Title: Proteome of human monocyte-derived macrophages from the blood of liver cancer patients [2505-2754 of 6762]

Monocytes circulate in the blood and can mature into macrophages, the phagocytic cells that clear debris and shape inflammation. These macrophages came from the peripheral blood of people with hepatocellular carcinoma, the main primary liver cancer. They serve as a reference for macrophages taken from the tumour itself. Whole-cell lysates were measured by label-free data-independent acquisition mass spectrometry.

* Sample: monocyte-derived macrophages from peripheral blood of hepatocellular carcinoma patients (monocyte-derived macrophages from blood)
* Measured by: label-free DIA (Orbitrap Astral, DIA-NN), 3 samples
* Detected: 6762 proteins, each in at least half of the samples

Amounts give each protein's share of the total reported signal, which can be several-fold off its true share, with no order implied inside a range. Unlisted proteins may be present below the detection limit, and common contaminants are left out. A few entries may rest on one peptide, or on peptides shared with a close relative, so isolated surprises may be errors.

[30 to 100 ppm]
* ABCB10
* ABCF1
* ABHD16A
* ACADSB
* ACBD5
* ACOX3
* ACTG2
* ADAM10
* ADGRE2
* AHCTF1
* ALDH4A1
* AP3M2
* APEH
* APOE
* ARHGAP18
* ARHGEF7
* ARID1B
* ARMC8
* ARMT1
* ATG7
* ATP5MGL
* AUP1
* BAG6
* BCAT1
* BTN2A1
* BUD31
* C11orf98
* C4A
* C5
* C6orf120
* CAD
* CAMK2A
* CAPN1
* CAPN2
* CCDC86
* CD55
* CD70
* CDK6
* CENPE
* CES1P1
* CHST11
* CIAPIN1
* CLEC4M
* CLNS1A
* CNRIP1
* COL4A2
* COL6A2
* COL6A3
* COPS8
* CPLX3
* CPSF3
* CROCC
* CSDE1
* CSF1R
* CYP2C8
* DAGLB
* DBN1
* DCTN1
* DDI2
* DDX42
* DDX6
* DEGS1
* DOP1B
* DPM3
* DYNC1LI1
* DYNC1LI2
* EGFL7
* EI24
* EIF3A
* EIF3I
* EIF3K
* EMC3
* EMILIN2
* ERGIC2
* EXOSC9
* FAM98B
* FGR
* FKBP15
* FLII
* FRMD8
* FUCA2
* GABARAP
* GATC
* GGCT
* GLMP
* GMFB
* GNB4
* GNPDA2
* GOLGA5
* GOLIM4
* GOLT1B
* GSTM1
* GUSB
* GYG1
* GYS1
* H0YHG0 – DnaJ homolog subfamily C member 14
* H2BC26
* HAT1
* HCRTR1
* HEBP1
* HECTD1
* HRAS
* HRG
* HSPA12A
* IGFBP3
* IPO5
* IRAK4
* IRF2BPL
* ISCU
* ISG15
* ITPRIP
* KLC2
* LAMC1
* LARS2
* LAS1L
* LCA5L
* LIMS1
* LRCH1
* LUM
* LYPLAL1
* LYZL6
* MAIP1
* MAN1B1
* MDN1
* MEPCE
* MPDU1
* MRPL16
* MRPL18
* MRPL48
* MRPS26
* MRPS31
* MRPS6
* MRPS7
* MSH6
* MYG1
* MYO1B
* NCBP1
* NDUFA11
* NDUFV3
* NECTIN2
* NOP14
* NPM3
* NUDCD1
* NUP58
* NUP85
* OAS3
* OGFR
* PARP4
* PCBD2
* PELP1
* PKN2
* POLR2B
* POLR2J
* POLR3A
* PPP2R2A
* PPP4C
* PRAMEF22
* PRKCD
* PRPF38A
* PRPF6
* PRRC1
* PSD4
* PURA
* PURB
* RAB4A
* RAB5IF
* RAB6C
* RAB9A
* RABAC1
* RABL6
* RADX
* RASA1
* RBFOX2
* RBMXL3
* RBX1
* RPA2
* RPL36A
* RPS10
* RPS27L
* RPS6KA6
* RRAGC
* RSL24D1
* S100A9
* SCAF1
* SCD
* SDHD
* SEC23A
* SEC24B
* SEH1L
* SEPTIN11
* SEPTIN6
* SEPTIN9
* SFXN2
* SLC25A10
* SLC25A19
* SMARCD3
* SNX6
* SORL1
* SPINT1
* SRP54
* SRP72
* STRN
* STX3
* SYNE2
* SYS1
* TARS2
* TASOR
* TBC1D1
* TBC1D15
* TFB1M
* THOC2
* TIMP3
* TLE3
* TMEM123
* TMEM205
* TMOD3
* TMX2
* TNKS1BP1
* TNPO1
* TNPO2
* TOR4A
* TP53RK
* TPRKB
* TRIAP1
* TRIM21
* TRMT11
* TRMU
* TRPV2
* TSG101
* TUBB3
* TUBB4A
* TUBG2
* TXNRD1
* UBA6
* UBXN4
* UGT2B17
* UQCC6
* USP15
* UTP4
* VAMP7
* VAPB
* VKORC1
* VMA12
* VPS13C
* VRK1
* WDR36
* WDR75
* XPC
* YTHDC1
* ZCCHC8